Cd300le, Cd300 molecule-like family member E in Rattus norvegicus

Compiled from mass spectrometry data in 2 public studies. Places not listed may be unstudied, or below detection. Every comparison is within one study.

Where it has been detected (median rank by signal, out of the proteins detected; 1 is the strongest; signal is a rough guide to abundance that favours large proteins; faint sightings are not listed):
urine: no. 100 of 1900 (1 study)

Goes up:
6 h after oleic acid vs before treatment [lung tissue of rats]: 1.6-fold (n=3)
24 h after oleic acid vs before treatment [lung tissue of rats]: 1.9-fold (n=3)